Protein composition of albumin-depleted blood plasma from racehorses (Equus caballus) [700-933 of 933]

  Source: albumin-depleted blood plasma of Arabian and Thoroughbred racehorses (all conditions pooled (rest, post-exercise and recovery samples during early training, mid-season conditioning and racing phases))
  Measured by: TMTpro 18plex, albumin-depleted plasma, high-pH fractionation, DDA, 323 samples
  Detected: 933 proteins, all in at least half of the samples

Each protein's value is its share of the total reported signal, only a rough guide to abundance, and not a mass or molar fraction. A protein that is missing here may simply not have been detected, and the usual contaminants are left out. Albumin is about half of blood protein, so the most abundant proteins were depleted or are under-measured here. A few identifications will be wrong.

  DDR1, Epithelial discoidin domain-containing receptor 1 [21 ppm, found in 306 of 323]
  ACTR3, Actin related protein 3 [21 ppm, found in 289 of 323]
  FBLN5, Fibulin-5 [21 ppm, found in 187 of 323]
  DDT, D-dopachrome decarboxylase [20 ppm, found in 272 of 323]
  F7DXY0, Glutathione hydrolase [20 ppm, found in 238 of 323]
  FBP1, Fructose-1,6-bisphosphatase 1 [20 ppm, found in 272 of 323]
  MGAT2, Alpha-1,6-mannosyl-glycoprotein 2-beta-N-acetylglucosaminyltransferase [20 ppm]
  FABP5, Fatty acid binding protein 5 [20 ppm, found in 204 of 323]
  CAP1, Adenylyl cyclase-associated protein [20 ppm, found in 289 of 323]
  PSMB5, Proteasome subunit beta [20 ppm, found in 238 of 323]
  DCHS1, Protocadherin-16 [19 ppm, found in 255 of 323]
  PPIB, Peptidyl-prolyl cis-trans isomerase B [19 ppm, found in 289 of 323]
  SBSN, Suprabasin [19 ppm, found in 238 of 323]
  SH3BGRL3, SH3 domain-binding glutamic acid-rich-like protein 3 [19 ppm, found in 202 of 323]
  FAT1, FAT atypical cadherin 1 [19 ppm, found in 272 of 323]
  PAPLN, Papilin [19 ppm, found in 221 of 323]
  ADGRE1, EGF-like module receptor 1 [19 ppm, found in 289 of 323]
  BPNT2, Golgi-resident adenosine 3,5-bisphosphate 3-phosphatase [18 ppm, found in 289 of 323]
  TUBB1, Tubulin beta chain [18 ppm, found in 238 of 323]
  C1QTNF3, Complement C1q tumor necrosis factor-related protein 3 [18 ppm, found in 289 of 323]
  PPP1R16A, Alanine aminotransferase 1 [18 ppm, found in 255 of 323]
  PLEK, Pleckstrin [18 ppm, found in 289 of 323]
  CCDC148, Coiled-coil domain containing 148 [18 ppm, found in 289 of 323]
  CALML5, Calmodulin like 5 [18 ppm, found in 289 of 323]
  SEMA3F, Semaphorin 3F [18 ppm, found in 289 of 323]
  A0A3Q2HJE7, Cystatin domain-containing protein [18 ppm]
  ENO3, Beta-enolase [18 ppm, found in 272 of 323]
  HNRNPA2B1, Heterogeneous nuclear ribonucleoproteins A2/B1 [18 ppm, found in 238 of 323]
  NOTCH3, Neurogenic locus notch homolog protein 3 [18 ppm, found in 289 of 323]
  PARK7, protein deglycase [18 ppm]
  AHSP, Alpha-hemoglobin-stabilizing protein [18 ppm, found in 221 of 323]
  DCBLD2, Discoidin, CUB and LCCL domain-containing protein 2 [17 ppm, found in 238 of 323]
  TAGLN, Transgelin [17 ppm, found in 289 of 323]
  ANXA5, Annexin [17 ppm, found in 306 of 323]
  A0A3Q2L5E0, Keratin, type I cytoskeletal 19 [17 ppm, found in 306 of 323]
  SERPINB6, Serpin B6 [17 ppm, found in 289 of 323]
  REXO2, Oligoribonuclease, mitochondrial [17 ppm]
  S100A11, Protein S100 [16 ppm, found in 238 of 323]
  JUP, Junction plakoglobin [16 ppm, found in 204 of 323]
  CSF1, Macrophage colony-stimulating factor 1 [16 ppm]
  A2ML1, Alpha-2-macroglobulin like 1 [16 ppm, found in 289 of 323]
  LOC100049851, Alpha-amylase [16 ppm, found in 221 of 323]
  CAST, Calpastatin [16 ppm, found in 255 of 323]
  PCSK6, Proprotein convertase subtilisin/kexin type 6 [16 ppm, found in 289 of 323]
  LOC102150150, Ig-like domain-containing protein [16 ppm]
  LOC100063509, Calcium-activated chloride channel regulator 1 [16 ppm]
  A0A5F5PN84, AHNAK nucleoprotein 2 [16 ppm, found in 187 of 323]
  FAM171B, Integrin alpha-V [16 ppm, found in 255 of 323]
  GALNT18, Polypeptide N-acetylgalactosaminyltransferase [15 ppm, found in 255 of 323]
  CLIC1, Chloride intracellular channel protein 1 [15 ppm, found in 238 of 323]
  LOC100051526, Low affinity immunoglobulin gamma Fc region receptor III-A [15 ppm, found in 238 of 323]
  GASK1A, Golgi associated kinase 1A [15 ppm, found in 306 of 323]
  PSMB10, Proteasome subunit beta [15 ppm]
  OIT3, Oncoprotein-induced transcript 3 protein [15 ppm, found in 203 of 323]
  GLO1, Lactoylglutathione lyase [15 ppm, found in 238 of 323]
  ANXA2, Annexin [15 ppm, found in 289 of 323]
  S100A1, Protein S100 [15 ppm]
  LASP1, LIM and SH3 domain protein 1 [15 ppm, found in 221 of 323]
  SPTA1, Spectrin alpha, erythrocytic 1 [15 ppm, found in 238 of 323]
  TUBB4B, Tubulin beta chain [14 ppm, found in 204 of 323]
  COL6A5, Collagen alpha-5(VI) chain [14 ppm, found in 204 of 323]
  NOTCH1, Neurogenic locus notch homolog protein 1 [14 ppm, found in 272 of 323]
  CANT1, Soluble calcium-activated nucleotidase 1 [14 ppm, found in 238 of 323]
  GMFG, Glia maturation factor [14 ppm]
  ITGB7, Integrin beta [13 ppm, found in 272 of 323]
  SPINT1, Kunitz-type protease inhibitor 1 [13 ppm, found in 306 of 323]
  MYH7, Myosin-7 [13 ppm, found in 221 of 323]
  CDH19, Cadherin 19 [13 ppm, found in 255 of 323]
  IL1R2, Interleukin-1 receptor type 2 [13 ppm, found in 221 of 323]
  LOC100051754, Prothymosin alpha [13 ppm, found in 255 of 323]
  ITGA5, Integrin subunit alpha 5 [13 ppm, found in 238 of 323]
  ITM2B, Integral membrane protein 2 [13 ppm, found in 272 of 323]
  HYOU1, Hypoxia up-regulated protein 1 [13 ppm, found in 255 of 323]
  HSP90AB1, Heat shock protein HSP 90-beta [13 ppm, found in 255 of 323]
  CNPY3, Protein canopy homolog 3 [13 ppm, found in 187 of 323]
  CTSB, Cathepsin B [13 ppm, found in 306 of 323]
  ALDH1L1, 10-formyltetrahydrofolate dehydrogenase [13 ppm, found in 238 of 323]
  DPYD, Dihydropyrimidine dehydrogenase [13 ppm, found in 238 of 323]
  VLDLR, Very low-density lipoprotein receptor [13 ppm, found in 272 of 323]
  CTRC, Chymotrypsin C [13 ppm, found in 255 of 323]
  EIF5A2, Translation elongation factor IF5A C-terminal domain-containing protein [13 ppm, found in 221 of 323]
  LGALS1, Galectin [12 ppm, found in 221 of 323]
  WFIKKN2, WAP, Kazal, immunoglobulin, Kunitz and NTR domain-containing protein 2 [12 ppm, found in 204 of 323]
  PRRC1, Protein PRRC1 [12 ppm, found in 289 of 323]
  ITGAE, Integrin subunit alpha E [12 ppm, found in 272 of 323]
  DSC2, Desmocollin 2 [12 ppm, found in 204 of 323]
  PLXDC1, Plexin domain containing 1 [12 ppm, found in 238 of 323]
  MMP8, Matrix metallopeptidase 8 [12 ppm, found in 289 of 323]
  SNED1, Sushi, nidogen and EGF-like domain-containing protein 1 [12 ppm, found in 255 of 323]
  FCER2, Fc epsilon receptor II [12 ppm, found in 237 of 323]
  ITGAL, Integrin subunit alpha L [12 ppm, found in 221 of 323]
  RAB11A, small monomeric GTPase [12 ppm, found in 221 of 323]
  SEMA4D, Semaphorin 4D [12 ppm, found in 272 of 323]
  PARVB, Parvin beta [12 ppm, found in 221 of 323]
  COL21A1, Collagen alpha-1(XXI) chain [12 ppm, found in 238 of 323]
  LOC100061690, Carbonyl reductase (NADPH) [12 ppm, found in 221 of 323]
  GRN, Progranulin [11 ppm, found in 221 of 323]
  YWHAE, Tyrosine 3-monooxygenase/tryptophan 5-monooxygenase activation protein epsilon [11 ppm, found in 255 of 323]
  CHGB, Secretogranin-1 [11 ppm, found in 221 of 323]
  THBS2, Thrombospondin-2 [11 ppm, found in 221 of 323]
  HSPA6, Heat shock protein family A (Hsp70) member 6 [11 ppm, found in 272 of 323]
  CYB5A, Cytochrome b5 [11 ppm, found in 272 of 323]
  FAT4, Protocadherin Fat 4 [11 ppm, found in 306 of 323]
  THOP1, Thimet oligopeptidase [11 ppm, found in 238 of 323]
  LAP3, Cytosol aminopeptidase [11 ppm, found in 204 of 323]
  FABP4, Fatty acid binding protein 4 [11 ppm, found in 204 of 323]
  DHDH, Dihydrodiol dehydrogenase [11 ppm, found in 272 of 323]
  JAML, Junctional adhesion molecule-like [11 ppm, found in 204 of 323]
  SELP, Selectin P [11 ppm, found in 204 of 323]
  MAMDC4, 14 kDa phosphohistidine phosphatase [11 ppm, found in 187 of 323]
  ACAN, Aggrecan core protein [10 ppm, found in 221 of 323]
  PTK7, Inactive tyrosine-protein kinase 7 [10 ppm, found in 306 of 323]
  UBAC1, Ubiquitin-associated domain-containing protein 1 [10 ppm, found in 289 of 323]
  DCPS, m7GpppX diphosphatase [10 ppm]
  H1-4, H1.4 linker histone, cluster member [10 ppm, found in 221 of 323]
  PLXND1, Plexin-D1 [10 ppm, found in 238 of 323]
  LOC100146833, Aldehyde oxidase 1 [9.9 ppm]
  TPM2, Tropomyosin 2 [9.8 ppm, found in 170 of 323]
  LOC100053318, Adhesion G protein-coupled receptor E2 [9.6 ppm]
  SPTB, Spectrin beta chain [9.6 ppm, found in 255 of 323]
  PLEC, Plectin [9.5 ppm, found in 221 of 323]
  NUDT5, ADP-sugar pyrophosphatase [9.4 ppm, found in 238 of 323]
  ST8SIA4, CMP-N-acetylneuraminate-poly-alpha-2,8-sialyltransferase [9.4 ppm, found in 221 of 323]
  LSAMP, Limbic system associated membrane protein [9.4 ppm, found in 255 of 323]
  COL10A1, Collagen type X alpha 1 chain [9.4 ppm, found in 238 of 323]
  HSPA4, Heat shock 70 kDa protein 4 [9.4 ppm, found in 221 of 323]
  FCGRT, IgG receptor FcRn large subunit p51 [9.4 ppm, found in 272 of 323]
  PCDH18, Protocadherin 18 [9.3 ppm, found in 255 of 323]
  PYGB, Alpha-1,4 glucan phosphorylase [9.2 ppm, found in 221 of 323]
  ADK, Adenosine kinase [9.2 ppm, found in 204 of 323]
  LY5, Lymphocyte antigen 75 [8.9 ppm, found in 238 of 323]
  ARSG, Arylsulfatase G [8.8 ppm, found in 187 of 323]
  PCSK1N, Proprotein convertase subtilisin/kexin type 1 inhibitor [8.7 ppm, found in 272 of 323]
  A0A9L0RFD4, Aminopeptidase [8.7 ppm, found in 203 of 323]
  MXRA8, Matrix remodeling-associated protein 8 [8.6 ppm, found in 238 of 323]
  CD34, CD34 molecule [8.6 ppm, found in 272 of 323]
  ITIH5, Inter-alpha-trypsin inhibitor heavy chain 5 [8.4 ppm, found in 187 of 323]
  LOC111772842, Enoyl reductase (ER) domain-containing protein [8.4 ppm, found in 204 of 323]
  OLFML2A, Olfactomedin like 2A [8.3 ppm, found in 187 of 323]
  GLUD1, Glutamate dehydrogenase 1, mitochondrial [8.3 ppm, found in 187 of 323]
  GLRX, Glutaredoxin-1 [8.2 ppm, found in 187 of 323]
  PSMD5, 26S proteasome non-ATPase regulatory subunit 5 [8.2 ppm, found in 238 of 323]
  STIP1, Stress-induced-phosphoprotein 1 [8.1 ppm, found in 255 of 323]
  FKBP11, ADP-ribosylation factor [8.1 ppm, found in 186 of 323]
  F6UDZ6, Ovostatin homolog 2-like [8.1 ppm, found in 238 of 323]
  LOC100050706, Ig-like domain-containing protein [8.1 ppm, found in 167 of 323]
  CYRIB, CYFIP related Rac1 interactor B [8 ppm, found in 187 of 323]
  CAND1, Cullin associated and neddylation dissociated 1 [7.9 ppm, found in 238 of 323]
  UBA1, E1 ubiquitin-activating enzyme [7.9 ppm, found in 272 of 323]
  INPP1, Inositol polyphosphate 1-phosphatase [7.8 ppm, found in 170 of 323]
  CHI3L1, Chitinase-3-like protein 1 [7.8 ppm, found in 170 of 323]
  EHD1, EH domain containing 1 [7.7 ppm, found in 255 of 323]
  ALOX15B, Polyunsaturated fatty acid lipoxygenase ALOX15 [7.7 ppm, found in 187 of 323]
  Eqca-DQA1, MHC class II antigen [7.7 ppm, found in 306 of 323]
  PTPRK, Receptor-type tyrosine-protein phosphatase kappa [7.7 ppm, found in 204 of 323]
  FAM3C, FAM3 metabolism regulating signaling molecule C [7.6 ppm, found in 238 of 323]
  MMP3, Stromelysin-1 [7.6 ppm, found in 187 of 323]
  YWHAQ, 14-3-3 protein theta [7.6 ppm, found in 170 of 323]
  LOC100050047, trypsin [7.6 ppm, found in 204 of 323]
  SEMA6D, Semaphorin-6D [7.4 ppm, found in 255 of 323]
  LOC100070616, NADP-dependent oxidoreductase domain-containing protein [7.3 ppm, found in 170 of 323]
  PGM3, Phosphoacetylglucosamine mutase [7.3 ppm, found in 306 of 323]
  LOC100147364, 2-iminobutanoate/2-iminopropanoate deaminase [7.3 ppm, found in 221 of 323]
  PSMB2, Proteasome subunit beta [7.2 ppm, found in 238 of 323]
  BMP1, Metalloendopeptidase [7.2 ppm, found in 187 of 323]
  PEF1, Peflin [7.1 ppm, found in 204 of 323]
  GALNT1, Polypeptide N-acetylgalactosaminyltransferase [7.1 ppm, found in 255 of 323]
  HAGH, Hydroxyacylglutathione hydrolase, mitochondrial [7.1 ppm, found in 170 of 323]
  PTGR1, Prostaglandin reductase 1 [7.1 ppm, found in 187 of 323]
  NIBAN1, Niban apoptosis regulator 1 [6.9 ppm, found in 187 of 323]
  MGAT1, Alpha-1,3-mannosyl-glycoprotein 2-beta-N-acetylglucosaminyltransferase [6.9 ppm, found in 238 of 323]
  QSOX1, Sulfhydryl oxidase [6.7 ppm, found in 255 of 323]
  ANXA1, Annexin A1 [6.7 ppm, found in 289 of 323]
  TKFC, Triokinase/FMN cyclase [6.5 ppm, found in 289 of 323]
  CPD, Carboxypeptidase D [6.3 ppm, found in 289 of 323]
  PPP5C, Serine/threonine-protein phosphatase [6.3 ppm, found in 204 of 323]
  CST3, Cystatin C [6.3 ppm, found in 238 of 323]
  GPNMB, Transmembrane glycoprotein NMB [6.2 ppm, found in 221 of 323]
  FH, Fumarate hydratase, mitochondrial [6 ppm, found in 204 of 323]
  CLSTN1, Beta-catenin-interacting protein 1 [6 ppm, found in 255 of 323]
  TYMP, Thymidine phosphorylase [5.9 ppm, found in 238 of 323]
  NAPRT, Nicotinate phosphoribosyltransferase [5.8 ppm, found in 221 of 323]
  HBQ1, Hemoglobin subunit theta-1 [5.7 ppm, found in 221 of 323]
  B3GNT2, Hexosyltransferase [5.7 ppm, found in 221 of 323]
  PPM1F, Protein phosphatase 1F [5.6 ppm, found in 170 of 323]
  PCSK5, Proprotein convertase subtilisin/kexin type 5 [5.6 ppm, found in 221 of 323]
  PDIA6, Protein disulfide-isomerase A6 [5.6 ppm, found in 270 of 323]
  ARPC3, Actin-related protein 2/3 complex subunit 3 [5.5 ppm, found in 187 of 323]
  SEMA3G, Semaphorin 3G [5.5 ppm, found in 221 of 323]
  F6VZR0, Galectin [5.4 ppm, found in 221 of 323]
  RAB1A, small monomeric GTPase [5.3 ppm, found in 204 of 323]
  OLFM4, Olfactomedin 4 [5.3 ppm, found in 204 of 323]
  PITHD1, PITH domain containing 1 [5.3 ppm, found in 170 of 323]
  H2AC6, Histone H2A [5.1 ppm, found in 221 of 323]
  SEMA4C, Semaphorin-4C [5 ppm, found in 221 of 323]
  LIPG, Endothelial lipase [4.9 ppm, found in 187 of 323]
  PLIN1, Perilipin [4.8 ppm, found in 204 of 323]
  ATF6B, Activating transcription factor 6 beta [4.7 ppm, found in 204 of 323]
  ILF2, Interleukin enhancer-binding factor 2 [4.7 ppm, found in 204 of 323]
  PLS1, Plastin 1 [4.7 ppm, found in 170 of 323]
  SKP1, S-phase kinase-associated protein 1 [4.6 ppm, found in 204 of 323]
  CHST11, Carbohydrate sulfotransferase [4.6 ppm, found in 170 of 323]
  SEPTIN2, Septin [4.6 ppm, found in 187 of 323]
  LRRC15, Leucine rich repeat containing 15 [4.5 ppm, found in 170 of 323]
  NDST1, Bifunctional heparan sulfate N-deacetylase/N-sulfotransferase 1 [4.4 ppm, found in 170 of 323]
  EFNB2, Ephrin-B2 [4.3 ppm, found in 170 of 323]
  CHST15, Sulfotransferase [4.2 ppm, found in 238 of 323]
  GNPDA2, Glucosamine-6-phosphate isomerase [4.2 ppm, found in 170 of 323]
  ADAM9, ADAM metallopeptidase domain 9 [3.9 ppm, found in 187 of 323]
  CBLN2, Cerebellin 2 precursor [3.7 ppm, found in 170 of 323]
  NUCB2, Nucleobindin 2 [3.6 ppm, found in 221 of 323]
  ITGB3, Integrin beta [3.6 ppm, found in 221 of 323]
  PLCB3, 1-phosphatidylinositol 4,5-bisphosphate phosphodiesterase [3.6 ppm, found in 221 of 323]
  SDK2, Sidekick cell adhesion molecule 2 [3.4 ppm, found in 187 of 323]
  SRL, Sarcalumenin [3.2 ppm, found in 170 of 323]
  HEXA, Beta-hexosaminidase [3.1 ppm, found in 170 of 323]
  SEC14L3, SEC14 like lipid binding 3 [2.9 ppm, found in 170 of 323]
  LSP1, Lymphocyte specific protein 1 [2.9 ppm, found in 187 of 323]
  LOC100073089, Ectonucleotide pyrophosphatase/phosphodiesterase family member 3 [2.8 ppm, found in 204 of 323]
  B4GALT3, Beta-1,4-galactosyltransferase [2.8 ppm, found in 204 of 323]
  EXT2, Exostosin-2 [2.7 ppm, found in 170 of 323]
  EXT1, Exostosin-1 [2.6 ppm, found in 187 of 323]
  CES2, Carboxylic ester hydrolase [2.5 ppm, found in 203 of 323]
  LOC100072592, Purine nucleoside phosphorylase [2.3 ppm, found in 170 of 323]
  CORO7, Coronin [2.3 ppm, found in 170 of 323]
  LOC100063291, Glucosaminyl (N-acetyl) transferase 2 (I blood group) [2.3 ppm, found in 170 of 323]
  COL6A6, Collagen type VI alpha 6 chain [2.2 ppm, found in 204 of 323]
  FUT11, GDP-fucose protein O-fucosyltransferase [2.2 ppm, found in 170 of 323]
  GALNT7, Polypeptide N-acetylgalactosaminyltransferase [1.9 ppm, found in 170 of 323]
  RNF123, E3 ubiquitin-protein ligase RNF123 [1.6 ppm, found in 187 of 323]
  WAS, WASP actin nucleation promoting factor [1.6 ppm, found in 221 of 323]
  LOC100070591, NADP-dependent oxidoreductase domain-containing protein [1.5 ppm, found in 170 of 323]
  GAS6, Growth arrest-specific protein 6 [1.2 ppm, found in 170 of 323]
  TMEM132E, Transmembrane protein 132E [0.66 ppm, found in 187 of 323]